# NUBPL – Nucleotide binding protein like in Bos taurus [E1BE32]

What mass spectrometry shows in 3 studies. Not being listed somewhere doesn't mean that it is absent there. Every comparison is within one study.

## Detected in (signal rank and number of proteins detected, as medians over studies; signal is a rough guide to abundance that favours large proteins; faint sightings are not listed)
• 4-6 cell embryo	no. 1100 of 1600 (1 study)
• kidney	no. 3200 of 5200 (1 study)

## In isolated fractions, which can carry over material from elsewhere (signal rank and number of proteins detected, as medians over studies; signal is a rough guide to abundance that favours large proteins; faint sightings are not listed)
• heart, mitochondria	no. 1000 of 3500 (1 study)